Ikbke – Inhibitor of nuclear factor kappa-B kinase subunit epsilon in Mus musculus

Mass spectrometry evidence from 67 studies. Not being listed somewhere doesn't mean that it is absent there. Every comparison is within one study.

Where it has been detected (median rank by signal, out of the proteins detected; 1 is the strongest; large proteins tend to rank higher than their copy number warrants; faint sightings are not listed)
activated CD4+ T cells: no. 1400 of 4800 (1 study)
lung neutrophils: no. 1500 of 4200 (1 study)
naive CD4+ T cells: no. 1600 of 4200 (2 studies, 1200 to 1900)
preosteoclasts: no. 2200 of 5600 (1 study)
bone marrow-derived macrophages: no. 2800 of 6200 (6 studies, 2100 to 4200)
T-cell blasts: no. 2300 of 4100 (1 study)
AML12 cells: no. 2400 of 4100 (1 study)
spinal cord macrophages: no. 3400 of 8400 (1 study)
Hoxb8-derived macrophages: no. 2700 of 5100 (2 studies, 2600 to 2900)
peritoneal mast cells: no. 2900 of 4700 (1 study)
immortalized bone marrow-derived macrophages: no. 2800 of 4400 (1 study)
lymph node T cells: no. 3600 of 7000 (1 study)
immortalized macrophages: no. 3100 of 4900 (1 study)
cytotoxic T cells: no. 3700 of 6800 (2 studies, 2900 to 4400)
primary hepatocytes: no. 3100 of 4900 (2 studies, 3100 to 3200)
CD4+ T cells: no. 3800 of 7200 (4 studies, 2800 to 4700)
naive CD8+ T cells: no. 3000 of 4300 (1 study)
peritoneal macrophages: no. 3700 of 6800 (1 study)
bone marrow neutrophils: no. 3000 of 4200 (1 study)
γδT17 cells: no. 3600 of 6100 (1 study)
CD8 T cells: no. 3800 of 6600 (3 studies, 2300 to 4500)
Th2 cells: no. 4000 of 7200 (2 studies, 3800 to 4200)
RAW264.7 cells: no. 4300 of 6200 (1 study)
liver: no. 4900 of 7400 (9 studies, middle half 4200 to 5000)
IMG microglial cells: no. 5200 of 7700 (2 studies, 4800 to 5600)
bone marrow: no. 5200 of 7600 (2 studies, 4200 to 6100)

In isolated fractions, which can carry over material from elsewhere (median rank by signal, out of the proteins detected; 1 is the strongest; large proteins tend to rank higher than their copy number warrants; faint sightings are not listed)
T-cell blasts, exosomes: no. 840 of 3500 (1 study)

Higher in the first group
CD19+ B cells sorted from lymph nodes of adult C57BL/6 mice | LPS and IL-4 (24 h) vs naive | quantified only in LPS + IL-4 (n=3)
cytoplasmic fraction of bone marrow cells from INR leukemic mice co-cultured with bone marrow endothelial cells | Compound 27 Elovl1 inhibitor (5 days) vs vehicle | 2.8× (n=3)
bone marrow-derived macrophages from mice | LPS (24 h) vs untreated, wild type | 6.2× (n=3)
bone marrow-derived macrophages from mice | LPS (48 h) vs untreated, wild type | 9× (n=3)
bone marrow-derived macrophages differentiated in vitro with M-CSF from C57BL/6J mice | LPS (10 ng/ml, 24 h) vs untreated | 2× (n=4)
decellularized extracellular matrix of colon from mice | DSS colitis day 10 vs healthy | 2.7× (n=5)
decellularized extracellular matrix of colon from mice | DSS colitis day 80 vs healthy | 2.1× (n=5)
medium conditioned for 24 h by gonadal white adipose tissue adipocytes from high-fat-diet-fed mice | medium from Atg7 knockout adipocytes vs medium from wild type adipocytes, both on high-fat diet | 1.8× (n=4)
immortalized adult-derived mouse microglial (IMG) cells | Kdm5b knockout pool vs wild type | 1.5× (n=3)
immortalized adult-derived mouse microglial (IMG) cells | LPS (24 h) vs untreated, in wild type cells | 3.1× (n=3)
immortalized adult-derived mouse microglial (IMG) cells | LPS (24 h) vs untreated, in Kdm5b knockout cells | 2.5× (n=3)
immortalized bone-marrow-derived macrophages from mice | Pam3CSK4 (100 ng/mL, 6 h) vs untreated | 2.6× (n=3)
immortalized bone-marrow-derived macrophages from mice | extracellular Kdo2-lipid A (1 ng/mL, 24 h) vs untreated | 2.1× (n=3)
immortalized bone-marrow-derived macrophages from mice | transfected Kdo2-lipid A (1 ng/mL, 24 h) vs untreated | 2.6× (n=3)
immortalized bone-marrow-derived macrophages from mice | Pam3CSK4 priming then transfected Kdo2-lipid A vs untreated | 3.3× (n=3)
immortalized bone-marrow-derived macrophages from mice | Pam3CSK4 priming then transfected lipid IVa vs untreated | 2.1× (n=3)
immortalized mouse macrophages (wild type) | LPS (6 h) vs untreated | 1.6× (n=3)
immortalized mouse macrophages (wild type) | LPS (24 h) vs untreated | 1.7× (n=3)
immortalized mouse macrophages with CRISPR MARCKS knockout | LPS (24 h) vs untreated, in MARCKS knockout cells | 1.7× (n=3)
J774.2 mouse macrophage cells | Mycobacterium tuberculosis infection (MOI 5, 24 h) vs uninfected | 1.9× (n=3)
Lin-negative leukemia stem cells sorted from spleens of leukemic mice | Slc6a6 (TauT) knockout vs wild type | 2.2× (n=5)
liver of mice | CDAHFD vs regular chow | 1.7× (n=6)
livers of adult female mice after 24 h fasting | hepatocyte Tsc1 knockout with RagA GTP vs wild type | 1.5× (n=4)
macrophages differentiated in culture from mouse Hoxb8 progenitors with M-CSF | LPS (100 ng/ml, 24 h) vs untrained | 1.6× (n=4)
macrophages differentiated in culture from mouse Hoxb8 progenitors with M-CSF | poly(I:C) (10 µg/ml, 24 h) vs untrained | 1.8× (n=4)
MutuDC dendritic cell line from mouse | CpG vs mock | quantified only in CpG (n=3)
primary hepatocytes isolated from liver of adult male C57BL/6NTac mice and 2D-cultured vs liver of adult male C57BL/6NTac mice | 24 h 2D culture of primary hepatocytes vs whole liver | quantified only in Cultured 24 h (n=8)
mouse RAW264.7 macrophage cell line | IFN-γ and LPS (24 h) vs untreated | 2.9× (n=3, technical repeats)
RAW264.7-Dox-Cas9 mouse macrophage cells with Cas9 induced by doxycycline | LPS vs untreated, in ROSA control knockout cells | 4.1× (n=3)
back skin of adult mice | imiquimod with vehicle gel vs vehicle gel only | 2.7× (n=6)

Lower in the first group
splenic CD23+ B cells from mice, purified and stimulated in vitro | TLR9 ligand added vs none, in wild-type B cells stimulated with anti-IgM and anti-CD40 | 1.6× (n=4)
splenic CD23+ B cells from mice, purified and stimulated in vitro | TLR9 ligand added vs none, in Rock1 knockout B cells stimulated with anti-IgM and anti-CD40 | 1.7× (n=4)
primary CD4+ T cells from mice transduced with an empty vector | CD3/CD28 activation for 24 h vs non-stimulated, empty vector | 1.6× (n=4)
primary CD4+ T cells from mice transduced with an empty vector | CD3/CD28 activation for 48 h vs non-stimulated, empty vector | 2.1× (n=4)
CD8+ T cells from wild-type mice | CD3/CD28 stimulation for 48 h vs not stimulated, Foxk1 knockout | 2.5× (n=4)
EpCAM+ colonic epithelial cells sorted from distal colon of C57BL/6 mice | wild-type C. rodentium-attached cells (6 dpi) vs uninfected | 1.8× (n=3)
EpCAM+ colonic epithelial cells sorted from distal colon of C57BL/6 mice | CRM12 C. rodentium-attached cells (6 dpi) vs uninfected | 1.9× (n=3)
EpCAM+ colonic epithelial cells sorted from distal colon of C57BL/6 mice | C. rodentium-attached vs non-attached cells, CRM12 infection at 6 dpi | 1.3× (n=3)
liver of mice fed a choline-deficient, L-amino acid-defined, high-fat diet | Cideb ASO vs control ASO, both on CDAHFD | 1.5× (n=6)
back skin of adult mice | zileuton vs vehicle gel, both with imiquimod | 1.6× (n=6)
back skin of adult mice | cligosiban vs vehicle gel, both with imiquimod | 1.6× (n=6)

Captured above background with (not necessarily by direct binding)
IL-17 receptor complex pull-downs from mouse ST2 cells | IL-17 stimulation (15 min) vs post-lysis control | quantified only in IL-17 stimulated (n=5)
SF-IL-17A tandem affinity pull-downs from mouse ST2 stromal cells | SF-IL-17A stimulation of cells (15 min) vs SF-IL-17A added after lysis | quantified only in IL-17A stimulated (n=13)
streptavidin pull-downs of APEX2-biotinylated proteins from the striatum of adult mice with Anxa1-Cre-targeted dopamine axons | Anxa1-Cre APEX2 pull-down vs Cre-negative control, Lrrk2 G2019S vehicle | quantified only in G2019S vehicle (n=3)

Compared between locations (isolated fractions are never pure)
Mus musculus T-cell blasts | TIS vs parental cell lysate | 13× lower (n=3)
Mus musculus T-cell blasts | exosomes vs parental cell lysate | 3× higher (n=3)
Mus musculus T-cell blasts | CD8+ vs CD4+ T-cell blast lysate | 3.3× higher (n=3)